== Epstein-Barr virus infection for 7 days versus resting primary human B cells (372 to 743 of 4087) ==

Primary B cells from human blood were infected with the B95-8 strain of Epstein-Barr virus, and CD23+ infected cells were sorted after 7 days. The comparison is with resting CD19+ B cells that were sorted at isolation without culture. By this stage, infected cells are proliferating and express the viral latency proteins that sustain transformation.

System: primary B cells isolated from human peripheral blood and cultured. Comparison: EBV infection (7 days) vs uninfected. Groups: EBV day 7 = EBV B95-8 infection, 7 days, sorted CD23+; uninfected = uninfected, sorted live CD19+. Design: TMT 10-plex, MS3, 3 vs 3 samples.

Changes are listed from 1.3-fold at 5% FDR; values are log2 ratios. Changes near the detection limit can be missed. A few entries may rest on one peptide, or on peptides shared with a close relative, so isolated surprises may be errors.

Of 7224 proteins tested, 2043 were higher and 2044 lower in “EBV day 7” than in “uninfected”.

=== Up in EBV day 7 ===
* Breast cancer type 1 susceptibility protein (BRCA1)	+2.6, 3/3 agree
* Protein CIP2A (CIP2A)	+2.6, 3/3 agree
* DNA polymerase alpha subunit B (POLA2)	+2.6, 3/3 agree
* Pentatricopeptide repeat-containing protein 2, mitochondrial (PTCD2)	+2.6, 3/3 agree
* DNA replication licensing factor MCM6 (MCM6)	+2.6, 3/3 agree
* Interleukin-18 receptor 1 (IL18R1)	+2.6, 2/2 agree
* Transferrin receptor protein 1 (TFRC)	+2.6, 3/3 agree
* Hypermethylated in cancer 1 protein (HIC1)	+2.6, 2/2 agree
* Nuclear GTPase SLIP-GC (NUGGC)	+2.6, 2/2 agree
* Centromere protein U (CENPU)	+2.6, 3/3 agree
* Legumain (LGMN)	+2.5, 3/3 agree
* Borealin (CDCA8)	+2.5, 2/2 agree
* Ubiquitin-like protein ISG15 (ISG15)	+2.5, 3/3 agree
* Bcl-2-like protein 12 (BCL2L12)	+2.5, 2/2 agree
* Mitotic checkpoint serine/threonine-protein kinase BUB1 beta (BUB1B)	+2.5, 3/3 agree
* TIMELESS-interacting protein (TIPIN)	+2.5, 3/3 agree
* Pachytene checkpoint protein 2 homolog (TRIP13)	+2.5, 3/3 agree
* Allograft inflammatory factor 1 (AIF1)	+2.5, 3/3 agree
* Centromere protein M (CENPM)	+2.5, 3/3 agree
* Shugoshin 2 (SGO2)	+2.5, 3/3 agree
* Denticleless protein homolog (DTL)	+2.5, 3/3 agree
* Ferroptosis suppressor protein 1 (AIFM2)	+2.5, 3/3 agree
* Helicase MOV-10 (MOV10)	+2.5, 3/3 agree
* Neurogranin (NRGN)	+2.5, 3/3 agree
* Condensin-2 complex subunit D3 (NCAPD3)	+2.5, 3/3 agree
* Melanotransferrin (MELTF)	+2.5, 3/3 agree
* Nucleolar and spindle-associated protein 1 (NUSAP1)	+2.5, 3/3 agree
* RCC1 and BTB domain-containing protein 2 (RCBTB2)	+2.5, 3/3 agree
* Kunitz-type protease inhibitor 1 (SPINT1)	+2.4, 3/3 agree
* Prolyl 4-hydroxylase subunit alpha-1 (P4HA1)	+2.4, 3/3 agree
* Dynein light chain Tctex-type 1 (DYNLT1)	+2.4, 2/2 agree
* Cytoskeleton-associated protein 2 (CKAP2)	+2.4, 3/3 agree
* D-3-phosphoglycerate dehydrogenase (PHGDH)	+2.4, 3/3 agree
* Interferon-induced GTP-binding protein Mx1 (MX1)	+2.4, 3/3 agree
* Cyclin-dependent kinases regulatory subunit 1 (CKS1B)	+2.4, 3/3 agree
* Ribosomal protein eL22-like (RPL22L1)	+2.4, 3/3 agree
* Histone-lysine N-methyltransferase EZH2 (EZH2)	+2.4, 3/3 agree
* Claspin (CLSPN)	+2.4, 3/3 agree
* Glycine dehydrogenase (decarboxylating), mitochondrial (GLDC)	+2.4, 3/3 agree
* Cytochrome c oxidase assembly factor 7 (COA7)	+2.4, 3/3 agree
* RAD51-associated protein 1 (RAD51AP1)	+2.4, 3/3 agree
* Uncharacterized protein FLJ45252 (YJ005)	+2.4, 3/3 agree
* Acyl-coenzyme A synthetase ACSM3, mitochondrial (ACSM3)	+2.4, 3/3 agree
* Dual specificity protein phosphatase 5 (DUSP5)	+2.4, 3/3 agree
* Condensin-2 complex subunit H2 (NCAPH2)	+2.4, 3/3 agree
* Chromosome transmission fidelity protein 18 homolog (CHTF18)	+2.4, 3/3 agree
* Interactor protein for cytohesin exchange factors 1 (IPCEF1)	+2.4, 3/3 agree
* WD repeat-containing protein 76 (WDR76)	+2.4, 3/3 agree
* Scavenger receptor class B member 1 (SCARB1)	+2.3, 3/3 agree
* Transient receptor potential cation channel subfamily M member 2 (TRPM2)	+2.3, 2/2 agree
* Centromere protein N (CENPN)	+2.3, 2/2 agree
* Inhibitor of growth protein 2 (ING2)	+2.3, 3/3 agree
* Creatine kinase B-type (CKB)	+2.3, 2/2 agree
* Mitochondrial fission regulator 2 (MTFR2)	+2.3, 3/3 agree
* Ubiquitin-associated protein 2 (UBAP2)	+2.3, 3/3 agree
* BCL2/adenovirus E1B 19 kDa protein-interacting protein 3 (BNIP3)	+2.3, 2/2 agree
* Monocarboxylate transporter 1 (SLC16A1)	+2.3, 3/3 agree
* High affinity cationic amino acid transporter 1 (SLC7A1)	+2.3, 3/3 agree
* GMP reductase 1 (GMPR)	+2.3, 3/3 agree
* NAD(P)H dehydrogenase [quinone] 1 (NQO1)	+2.3, 3/3 agree
* Serine protease FAM111B (FAM111B)	+2.3, 3/3 agree
* Protein DBF4 homolog A (DBF4)	+2.3, 2/2 agree
* Coiled-coil-helix-coiled-coil-helix domain-containing protein 5 (CHCHD5)	+2.3, 2/2 agree
* DNA primase large subunit (PRIM2)	+2.3, 3/3 agree
* DBH-like monooxygenase protein 1 (MOXD1)	+2.3, 3/3 agree
* Condensin-2 complex subunit G2 (NCAPG2)	+2.3, 3/3 agree
* Protein ECT2 (ECT2)	+2.3, 2/2 agree
* Protein Spindly (SPDL1)	+2.3, 3/3 agree
* OTU domain-containing protein 7B (OTUD7B)	+2.3, 3/3 agree
* Structure-specific endonuclease subunit EME1 (EME1)	+2.2, 3/3 agree
* Copine-8 (CPNE8)	+2.2, 2/2 agree
* Heat shock 70 kDa protein 4L (HSPA4L)	+2.2, 3/3 agree
* Dedicator of cytokinesis protein 6 (DOCK6)	+2.2, 3/3 agree
* Procollagen-lysine,2-oxoglutarate 5-dioxygenase 1 (PLOD1)	+2.2, 3/3 agree
* DNA polymerase alpha catalytic subunit (POLA1)	+2.2, 3/3 agree
* Mitogen-activated protein kinase kinase kinase 20 (MAP3K20)	+2.2, 3/3 agree
* E3 ubiquitin-protein ligase SH3RF3 (SH3RF3)	+2.2, 2/2 agree
* BRCA1-associated RING domain protein 1 (BARD1)	+2.2, 3/3 agree
* Asparagine synthetase [glutamine-hydrolyzing] (ASNS)	+2.2, 3/3 agree
* C-C motif chemokine 3-like 1 (CCL3L1)	+2.2, 2/2 agree
* Peptidyl-prolyl cis-trans isomerase FKBP11 (FKBP11)	+2.2, 3/3 agree
* N-acetyllactosaminide beta-1,3-N-acetylglucosaminyltransferase 2 (B3GNT2)	+2.2, 2/2 agree
* Metal cation symporter ZIP14 (SLC39A14)	+2.2, 2/2 agree
* 6-phosphofructo-2-kinase/fructose-2,6-bisphosphatase 4 (PFKFB4)	+2.2, 3/3 agree
* Thyroid receptor-interacting protein 6 (TRIP6)	+2.2, 3/3 agree
* Stathmin (STMN1)	+2.2, 3/3 agree
* ATPase PAAT (PAAT)	+2.2, 2/2 agree
* PHD finger protein 19 (PHF19)	+2.2, 3/3 agree
* DNA primase small subunit (PRIM1)	+2.2, 3/3 agree
* AP2-associated protein kinase 1 (AAK1)	+2.2, 3/3 agree
* Fanconi anemia group D2 protein (FANCD2)	+2.2, 3/3 agree
* Tetraspanin-4 (TSPAN4)	+2.2, 2/2 agree
* RasGAP-activating-like protein 1 (RASAL1)	+2.2, 3/3 agree
* Protein timeless homolog (TIMELESS)	+2.2, 3/3 agree
* DNA replication licensing factor MCM3 (MCM3)	+2.2, 3/3 agree
* Phospholipid scramblase 1 (PLSCR1)	+2.2, 3/3 agree
* Proteasome subunit beta type-6 (PSMB6)	+2.2, 3/3 agree
* Tumor necrosis factor receptor superfamily member 6 (FAS)	+2.1, 3/3 agree
* Spermatogenesis-associated serine-rich protein 2 (SPATS2)	+2.1, 3/3 agree
* Proline and serine-rich protein 2 (PROSER2)	+2.1, 2/2 agree
* Envelope glycoprotein GP350 (BLLF1) from Epstein-Barr virus	+2.1, 3/3 agree
* TBC1 domain family member 8B (TBC1D8B)	+2.1, 3/3 agree
* Beta-synuclein (SNCB)	+2.1, 2/2 agree
* Integrin alpha-V (ITGAV)	+2.1, 3/3 agree
* Proteasome subunit beta type-5 (PSMB5)	+2.1, 3/3 agree
* Dual specificity protein phosphatase 7 (DUSP7)	+2.1, 2/2 agree
* Fatty acid-binding protein 5 (FABP5)	+2.1, 3/3 agree
* Kinetochore-associated protein 1 (KNTC1)	+2.1, 3/3 agree
* tRNA wybutosine-synthesizing protein 4 (LCMT2)	+2.1, 3/3 agree
* BH3-interacting domain death agonist (BID)	+2.1, 3/3 agree
* DNA polymerase epsilon catalytic subunit A (POLE)	+2.1, 3/3 agree
* Neutral amino acid transporter A (SLC1A4)	+2.1, 3/3 agree
* Hydroxymethylglutaryl-CoA synthase, cytoplasmic (HMGCS1)	+2.1, 3/3 agree
* Sodium-coupled neutral amino acid symporter 1 (SLC38A1)	+2.1, 3/3 agree
* Syntaxin-binding protein 4 (STXBP4)	+2.1, 3/3 agree
* Plexin-B2 (PLXNB2)	+2.1, 3/3 agree
* Oxidized purine nucleoside triphosphate hydrolase (NUDT1)	+2.1, 3/3 agree
* Rho GTPase-activating protein 10 (ARHGAP10)	+2.1, 3/3 agree
* DNA helicase MCM8 (MCM8)	+2.1, 3/3 agree
* Tight junction protein 2 (TJP2)	+2.0, 3/3 agree
* Histone-lysine N-methyltransferase SUV39H2 (SUV39H2)	+2.0, 3/3 agree
* Nicotinate-nucleotide pyrophosphorylase [carboxylating] (QPRT)	+2.0, 3/3 agree
* Single-stranded DNA-binding protein 4 (SSBP4)	+2.0, 3/3 agree
* Inositol monophosphatase 2 (IMPA2)	+2.0, 3/3 agree
* Centromere-associated protein E (CENPE)	+2.0, 3/3 agree
* Peroxisomal membrane protein PMP34 (SLC25A17)	+2.0, 3/3 agree
* Histone-lysine N-methyltransferase NSD2 (NSD2)	+2.0, 3/3 agree
* Serine/threonine-protein kinase haspin (HASPIN)	+2.0, 3/3 agree
* GTPase IMAP family member 5 (GIMAP5)	+2.0, 3/3 agree
* tRNA N(3)-cytidine methyltransferase METTL2B (METTL2B)	+2.0, 3/3 agree
* Methylcytosine dioxygenase TET2 (TET2)	+2.0, 3/3 agree
* Testis-expressed protein 30 (TEX30)	+2.0, 2/2 agree
* Protein S100-A13 (S100A13)	+2.0, 3/3 agree
* Pyrroline-5-carboxylate reductase 2 (PYCR2)	+2.0, 3/3 agree
* Centromere protein L (CENPL)	+2.0, 3/3 agree
* Acetyl-CoA carboxylase 1 (ACACA)	+2.0, 3/3 agree
* Tubulin beta-2B chain (TUBB2B)	+2.0, 3/3 agree
* Podocalyxin (PODXL)	+2.0, 2/2 agree
* Caspase-6 (CASP6)	+2.0, 3/3 agree
* DNA replication licensing factor MCM5 (MCM5)	+2.0, 3/3 agree
* Prostaglandin reductase 1 (PTGR1)	+2.0, 3/3 agree
* XIAP-associated factor 1 (XAF1)	+2.0, 3/3 agree
* Transcription elongation factor A protein-like 8 (TCEAL8)	+2.0, 2/2 agree
* GTPase IMAP family member 8 (GIMAP8)	+2.0, 3/3 agree
* Apolipoprotein L2 (APOL2)	+2.0, 3/3 agree
* Tumor necrosis factor ligand superfamily member 10 (TNFSF10)	+2.0, 2/2 agree
* Golgi integral membrane protein 4 (GOLIM4)	+2.0, 3/3 agree
* Desumoylating isopeptidase 1 (DESI1)	+1.9, 3/3 agree
* Interferon-induced, double-stranded RNA-activated protein kinase (EIF2AK2)	+1.9, 3/3 agree
* Glycoprotein 42 (BZLF2) from Epstein-Barr virus	+1.9, 2/2 agree
* N-acyl-aromatic-L-amino acid amidohydrolase (carboxylate-forming) (ACY3)	+1.9, 3/3 agree
* Acetoacetyl-CoA synthetase (AACS)	+1.9, 3/3 agree
* Squalene synthase (FDFT1)	+1.9, 3/3 agree
* Uronyl 2-sulfotransferase (UST)	+1.9, 2/2 agree
* Partitioning defective 3 homolog (PARD3)	+1.9, 2/2 agree
* Metal cation symporter ZIP8 (SLC39A8)	+1.9, 2/2 agree
* Methionine synthase reductase (MTRR)	+1.9, 3/3 agree
* Protein O-glucosyltransferase 2 (POGLUT2)	+1.9, 3/3 agree
* Filamin A-interacting protein 1-like (FILIP1L)	+1.9, 3/3 agree
* Fanconi anemia group J protein (BRIP1)	+1.9, 3/3 agree
* DNA helicase B (HELB)	+1.9, 3/3 agree
* Ubiquinol-cytochrome c reductase complex assembly factor 6 (UQCC6)	+1.9, 2/2 agree
* Thioredoxin (TXN)	+1.9, 3/3 agree
* Ubiquitin carboxyl-terminal hydrolase isozyme L1 (UCHL1)	+1.9, 3/3 agree
* Phosphoserine aminotransferase (PSAT1)	+1.9, 3/3 agree
* All-trans-retinol 13,14-reductase (RETSAT)	+1.9, 3/3 agree
* Contactin-associated protein 1 (CNTNAP1)	+1.9, 3/3 agree
* Refilin-B (RFLNB)	+1.9, 2/2 agree
* Retinoblastoma-like protein 1 (RBL1)	+1.9, 3/3 agree
* Low affinity immunoglobulin epsilon Fc receptor (FCER2)	+1.9, 3/3 agree
* Cyclin-dependent kinase 6 (CDK6)	+1.9, 2/2 agree
* Ectonucleoside triphosphate diphosphohydrolase 1 (ENTPD1)	+1.9, 3/3 agree
* Protein Mis18-alpha (MIS18A)	+1.9, 3/3 agree
* Proteasome assembly chaperone 2 (PSMG2)	+1.9, 3/3 agree
* Deoxyhypusine hydroxylase (DOHH)	+1.9, 2/2 agree
* CTP synthase 1 (CTPS1)	+1.9, 3/3 agree
* Transcription factor HES-1 (HES1)	+1.9, 2/2 agree
* Transcription cofactor vestigial-like protein 4 (VGLL4)	+1.9, 3/3 agree
* Protein MCM10 homolog (MCM10)	+1.9, 3/3 agree
* Four and a half LIM domains protein 3 (FHL3)	+1.8, 3/3 agree
* Flap endonuclease GEN homolog 1 (GEN1)	+1.8, 3/3 agree
* Cell death regulator Aven (AVEN)	+1.8, 3/3 agree
* E3 ubiquitin-protein ligase RNF181 (RNF181)	+1.8, 3/3 agree
* Dehydrodolichyl diphosphate synthase complex subunit NUS1 (NUS1)	+1.8, 3/3 agree
* BAG family molecular chaperone regulator 2 (BAG2)	+1.8, 3/3 agree
* Squalene monooxygenase (SQLE)	+1.8, 3/3 agree

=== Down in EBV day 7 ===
* Membrane-associated phosphatidylinositol transfer protein 1 (PITPNM1)	-1.8, 3/3 agree
* EH domain-containing protein 3 (EHD3)	-1.8, 3/3 agree
* Centrosomal protein of 57 kDa (CEP57)	-1.8, 3/3 agree
* Zinc finger protein 446 (ZNF446)	-1.8, 3/3 agree
* ADP-ribosylation factor-like protein 8A (ARL8A)	-1.8, 3/3 agree
* Ras GTPase-activating protein 3 (RASA3)	-1.8, 3/3 agree
* Protein lifeguard 3 (TMBIM1)	-1.8, 2/2 agree
* Rho guanine nucleotide exchange factor 18 (ARHGEF18)	-1.8, 3/3 agree
* Alpha-aminoadipic semialdehyde synthase, mitochondrial (AASS)	-1.8, 3/3 agree
* Deoxyguanosine kinase, mitochondrial (DGUOK)	-1.8, 3/3 agree
* Polyhomeotic-like protein 3 (PHC3)	-1.8, 3/3 agree
* B-cell differentiation antigen CD72 (CD72)	-1.8, 3/3 agree
* Histone acetyltransferase KAT5 (KAT5)	-1.7, 2/2 agree
* Cytokine receptor-like factor 3 (CRLF3)	-1.7, 3/3 agree
* Paired box protein Pax-5 (PAX5)	-1.7, 3/3 agree
* Unconventional myosin-If (MYO1F)	-1.7, 3/3 agree
* Headcase protein homolog (HECA)	-1.7, 3/3 agree
* Guanosine-3',5'-bis(diphosphate) 3'-pyrophosphohydrolase MESH1 (HDDC3)	-1.7, 3/3 agree
* Testin (TES)	-1.7, 3/3 agree
* Mitochondrial coenzyme A transporter SLC25A42 (SLC25A42)	-1.7, 2/2 agree
* Synaptic vesicle membrane protein VAT-1 homolog (VAT1)	-1.7, 3/3 agree
* TRAF3-interacting JNK-activating modulator (TRAF3IP3)	-1.7, 3/3 agree
* Synaptotagmin-like protein 1 (SYTL1)	-1.7, 3/3 agree
* Cell surface hyaluronidase CEMIP2 (CEMIP2)	-1.7, 3/3 agree
* Histone H1.5 (H1-5)	-1.7, 3/3 agree
* Fibulin-1 (FBLN1)	-1.7, 2/2 agree
* Fucose-1-phosphate guanylyltransferase (FPGT)	-1.7, 2/2 agree
* Butyrophilin subfamily 3 member A3 (BTN3A3)	-1.7, 3/3 agree
* ATP-dependent translocase ABCB1 (ABCB1)	-1.7, 3/3 agree
* Krueppel-like factor 3 (KLF3)	-1.7, 2/2 agree
* Transcription factor COE1 (EBF1)	-1.7, 3/3 agree
* Regulator of G-protein signaling 19 (RGS19)	-1.7, 3/3 agree
* Apoptosis regulator Bcl-2 (BCL2)	-1.7, 3/3 agree
* AF4/FMR2 family member 4 (AFF4)	-1.7, 3/3 agree
* Torsin-1A-interacting protein 1 (TOR1AIP1)	-1.7, 3/3 agree
* Reticulocalbin-2 (RCN2)	-1.7, 3/3 agree
* Protein kinase C beta type (PRKCB)	-1.7, 3/3 agree
* GTP-binding protein Rit1 (RIT1)	-1.7, 2/2 agree
* EKC/KEOPS complex subunit LAGE3 (LAGE3)	-1.7, 3/3 agree
* Inactive hydroxysteroid dehydrogenase-like protein 1 (HSDL1)	-1.7, 3/3 agree
* Unconventional myosin-Ib (MYO1B)	-1.7, 3/3 agree
* Protein MTSS 1 (MTSS1)	-1.7, 3/3 agree
* G-protein-signaling modulator 3 (GPSM3)	-1.7, 2/2 agree
* F-BAR domain only protein 2 (FCHO2)	-1.7, 2/2 agree
* Cotranscriptional regulator ARB2A (ARB2A)	-1.7, 2/2 agree
* Inositol-trisphosphate 3-kinase B (ITPKB)	-1.7, 3/3 agree
* Osteopetrosis-associated transmembrane protein 1 (OSTM1)	-1.7, 3/3 agree
* 5'-AMP-activated protein kinase subunit gamma-2 (PRKAG2)	-1.7, 2/2 agree
* Copper homeostasis protein cutC homolog (CUTC)	-1.7, 3/3 agree
* Centrosomal protein of 135 kDa (CEP135)	-1.7, 3/3 agree
* Telomeric repeat-binding factor 1 (TERF1)	-1.7, 3/3 agree
* Histone H2AX (H2AX)	-1.7, 3/3 agree
* Sarcoplasmic/endoplasmic reticulum calcium ATPase 3 (ATP2A3)	-1.7, 3/3 agree
* Core histone macro-H2A.1 (MACROH2A1)	-1.6, 3/3 agree
* B-cell receptor CD22 (CD22)	-1.6, 3/3 agree
* Cilia- and flagella-associated protein 20 (CFAP20)	-1.6, 3/3 agree
* Caspase-8 (CASP8)	-1.6, 3/3 agree
* Kelch-like protein 36 (KLHL36)	-1.6, 3/3 agree
* Putative P2Y purinoceptor 10 (P2RY10)	-1.6, 2/2 agree
* Phosphofurin acidic cluster sorting protein 1 (PACS1)	-1.6, 3/3 agree
* Aspartyl/asparaginyl beta-hydroxylase (ASPH)	-1.6, 3/3 agree
* Protein FAM53B (FAM53B)	-1.6, 3/3 agree
* Glutamate dehydrogenase 1, mitochondrial (GLUD1)	-1.6, 3/3 agree
* Catalase (CAT)	-1.6, 3/3 agree
* Formin-like protein 1 (FMNL1)	-1.6, 3/3 agree
* Quinone oxidoreductase (CRYZ)	-1.6, 3/3 agree
* Rho GDP-dissociation inhibitor 2 (ARHGDIB)	-1.6, 3/3 agree
* Histone H3.1 (H3C1)	-1.6, 3/3 agree
* Citramalyl-CoA lyase, mitochondrial (CLYBL)	-1.6, 3/3 agree
* Endonuclease III-like protein 1 (NTHL1)	-1.6, 2/2 agree
* Vascular endothelial zinc finger 1 (VEZF1)	-1.6, 3/3 agree
* Ubiquitin carboxyl-terminal hydrolase 24 (USP24)	-1.6, 3/3 agree
* Axin interactor, dorsalization-associated protein (AIDA)	-1.6, 3/3 agree
* Zinc finger protein 268 (ZNF268)	-1.6, 3/3 agree
* F-BAR and double SH3 domains protein 1 (FCHSD1)	-1.6, 3/3 agree
* Butyrophilin subfamily 3 member A2 (BTN3A2)	-1.6, 2/2 agree
* F-box/LRR-repeat protein 20 (FBXL20)	-1.6, 3/3 agree
* Store-operated calcium entry-associated regulatory factor (SARAF)	-1.6, 3/3 agree
* Syntaxin-7 (STX7)	-1.6, 3/3 agree
* Cytokine-like nuclear factor N-PAC (GLYR1)	-1.6, 3/3 agree
* Glutamine amidotransferase-like class 1 domain-containing protein 3, mitochondrial (GATD3)	-1.6, 3/3 agree
* CapZ-interacting protein (RCSD1)	-1.6, 3/3 agree
* Protein PAXX (PAXX)	-1.6, 3/3 agree
* Atypical kinase COQ8A, mitochondrial (COQ8A)	-1.6, 3/3 agree
* Histone H4 (H4C1)	-1.6, 3/3 agree
* Major prion protein (PRNP)	-1.6, 3/3 agree
* L-xylulose reductase (DCXR)	-1.6, 3/3 agree
* Myotubularin-related protein 10 (MTMR10)	-1.6, 3/3 agree
* Ester hydrolase C11orf54 (C11orf54)	-1.6, 2/2 agree
* Ribonucleoside-diphosphate reductase large subunit (RIR1) from Epstein-Barr virus	-1.6, 2/2 agree
* Lysine-rich coiled-coil protein 1 (KRCC1)	-1.6, 2/2 agree
* Iron-sulfur cluster assembly factor IBA57, mitochondrial (IBA57)	-1.6, 3/3 agree
* Calpastatin (CAST)	-1.6, 3/3 agree
* Tetratricopeptide repeat protein 39B (TTC39B)	-1.6, 2/2 agree
* Tyrosine-protein kinase SYK (SYK)	-1.6, 3/3 agree
* THAP domain-containing protein 1 (THAP1)	-1.6, 2/2 agree
* Rho GTPase-activating protein 4 (ARHGAP4)	-1.6, 3/3 agree
* FAD-linked sulfhydryl oxidase ALR (GFER)	-1.6, 3/3 agree
* M-phase-specific PLK1-interacting protein (MPLKIP)	-1.6, 2/2 agree
* Ubiquitin-like domain-containing CTD phosphatase 1 (UBLCP1)	-1.6, 3/3 agree
* Transcription regulator protein BACH1 (BACH1)	-1.6, 3/3 agree
* High mobility group protein B1 (HMGB1)	-1.6, 3/3 agree
* Electron transfer flavoprotein regulatory factor 1 (ETFRF1)	-1.6, 2/2 agree
* Protein argonaute-1 (AGO1)	-1.6, 3/3 agree
* Nuclear apoptosis-inducing factor 1 (NAIF1)	-1.6, 2/2 agree
* CGG triplet repeat-binding protein 1 (CGGBP1)	-1.6, 3/3 agree
* GRB2-related adapter protein (GRAP)	-1.6, 3/3 agree
* SNF-related serine/threonine-protein kinase (SNRK)	-1.6, 3/3 agree
* ADP-dependent glucokinase (ADPGK)	-1.6, 3/3 agree
* Centrosomal protein POC5 (POC5)	-1.6, 3/3 agree
* PX domain-containing protein kinase-like protein (PXK)	-1.6, 3/3 agree
* Structural maintenance of chromosomes protein 6 (SMC6)	-1.6, 3/3 agree
* Protein DOP1B (DOP1B)	-1.5, 3/3 agree
* Inhibitor of growth protein 1 (ING1)	-1.5, 3/3 agree
* Complement C4-A (C4A)	-1.5, 2/2 agree
* Complement C3 (C3)	-1.5, 3/3 agree
* Adenosine kinase (ADK)	-1.5, 3/3 agree
* Zinc finger and BTB domain-containing protein 14 (ZBTB14)	-1.5, 3/3 agree
* E3 ubiquitin-protein ligase Jade-2 (JADE2)	-1.5, 3/3 agree
* Zinc finger protein 414 (ZNF414)	-1.5, 3/3 agree
* Acylphosphatase-2 (ACYP2)	-1.5, 3/3 agree
* Triacylglycerol hydrolase DDHD2 (DDHD2)	-1.5, 3/3 agree
* Transcription factor Sp2 (SP2)	-1.5, 3/3 agree
* Zinc finger protein 768 (ZNF768)	-1.5, 3/3 agree
* Phospholipid hydroperoxide glutathione peroxidase GPX4 (GPX4)	-1.5, 3/3 agree
* 14-3-3 protein zeta/delta (YWHAZ)	-1.5, 3/3 agree
* Run domain Beclin-1-interacting and cysteine-rich domain-containing protein (RUBCN)	-1.5, 3/3 agree
* Charged multivesicular body protein 7 (CHMP7)	-1.5, 3/3 agree
* T-lymphocyte surface antigen Ly-9 (LY9)	-1.5, 3/3 agree
* Serine/threonine-protein kinase SIK3 (SIK3)	-1.5, 3/3 agree
* ATP synthase subunit s, mitochondrial (DMAC2L)	-1.5, 3/3 agree
* Kelch-like protein 14 (KLHL14)	-1.5, 2/2 agree
* Serine beta-lactamase-like protein LACTB, mitochondrial (LACTB)	-1.5, 3/3 agree
* Structural maintenance of chromosomes protein 5 (SMC5)	-1.5, 3/3 agree
* Sodium/hydrogen exchanger 9 (SLC9A9)	-1.5, 2/2 agree
* Tyrosine-protein kinase Lyn (LYN)	-1.5, 3/3 agree
* Glyoxalase domain-containing protein 4 (GLOD4)	-1.5, 3/3 agree
* Rho family-interacting cell polarization regulator 1 (RIPOR1)	-1.5, 3/3 agree
* Calcium-independent phospholipase A2-gamma (PNPLA8)	-1.5, 3/3 agree
* Transmembrane protein 43 (TMEM43)	-1.5, 3/3 agree
* DNA repair nuclease/redox regulator APEX1 (APEX1)	-1.5, 3/3 agree
* DCC-interacting protein 13-alpha (APPL1)	-1.5, 3/3 agree
* Tubulin beta-4A chain (TUBB4A)	-1.5, 3/3 agree
* Neutral alpha-glucosidase C (GANC)	-1.5, 3/3 agree
* H(+)/Cl(-) exchange transporter 7 (CLCN7)	-1.5, 3/3 agree
* Centrobin (CNTROB)	-1.5, 3/3 agree
* Protein FAM98C (FAM98C)	-1.5, 3/3 agree
* Rab GDP dissociation inhibitor alpha (GDI1)	-1.5, 3/3 agree
* Oxysterol-binding protein-related protein 2 (OSBPL2)	-1.5, 3/3 agree
* Carbonyl reductase [NADPH] 3 (CBR3)	-1.5, 3/3 agree
* RNA 3'-terminal phosphate cyclase (RTCA)	-1.5, 3/3 agree
* Abl interactor 2 (ABI2)	-1.5, 3/3 agree
* Decreased expression in renal and prostate cancer protein (DERPC)	-1.5, 3/3 agree
* Transcription factor Sp3 (SP3)	-1.5, 3/3 agree
* Guanine nucleotide-binding protein G(i) subunit alpha-2 (GNAI2)	-1.5, 3/3 agree
* Dynein light chain Tctex-type 3 (DYNLT3)	-1.5, 3/3 agree
* Zinc finger and SCAN domain-containing protein 26 (ZSCAN26)	-1.5, 3/3 agree
* Coiled-coil domain-containing protein 91 (CCDC91)	-1.5, 3/3 agree
* Serine-protein kinase ATM (ATM)	-1.5, 3/3 agree
* Transmembrane anterior posterior transformation protein 1 homolog (TAPT1)	-1.5, 3/3 agree
* Nuclear body protein SP140 (SP140)	-1.5, 3/3 agree
* Aspartyl aminopeptidase (DNPEP)	-1.5, 3/3 agree
* Chromobox protein homolog 1 (CBX1)	-1.5, 2/2 agree
* m7GpppX diphosphatase (DCPS)	-1.5, 3/3 agree
* Zinc finger protein 865 (ZNF865)	-1.5, 3/3 agree
* Centromere protein C (CENPC)	-1.5, 3/3 agree
* Ankyrin repeat domain-containing protein 12 (ANKRD12)	-1.5, 3/3 agree
* CXXC-type zinc finger protein 5 (CXXC5)	-1.5, 3/3 agree
* Bcl-2-modifying factor (BMF)	-1.5, 2/2 agree
* Aconitate hydratase, mitochondrial (ACO2)	-1.5, 3/3 agree
* Bridging integrator 2 (BIN2)	-1.5, 3/3 agree
* MORC family CW-type zinc finger protein 3 (MORC3)	-1.5, 3/3 agree
* Putative protein-lysine deacylase ABHD14B (ABHD14B)	-1.5, 3/3 agree
* E3 ubiquitin-protein ligase HACE1 (HACE1)	-1.5, 3/3 agree
* Neutral alpha-glucosidase AB (GANAB)	-1.5, 3/3 agree
* Leukocyte elastase inhibitor (SERPINB1)	-1.4, 3/3 agree
* Copper chaperone for superoxide dismutase (CCS)	-1.4, 3/3 agree
* Rho GTPase-activating protein 27 (ARHGAP27)	-1.4, 2/2 agree
* Ethylmalonyl-CoA decarboxylase (ECHDC1)	-1.4, 3/3 agree
* Voltage-gated hydrogen channel 1 (HVCN1)	-1.4, 3/3 agree
* Prenylcysteine oxidase 1 (PCYOX1)	-1.4, 3/3 agree
* FYVE, RhoGEF and PH domain-containing protein 3 (FGD3)	-1.4, 3/3 agree
* Glucosamine-6-phosphate deaminase 2 (GNPDA2)	-1.4, 3/3 agree
* Non-histone chromosomal protein HMG-17 (HMGN2)	-1.4, 3/3 agree
* [Pyruvate dehydrogenase (acetyl-transferring)] kinase isozyme 2, mitochondrial (PDK2)	-1.4, 2/2 agree
* HLA class II histocompatibility antigen, DM beta chain (HLA-DMB)	-1.4, 3/3 agree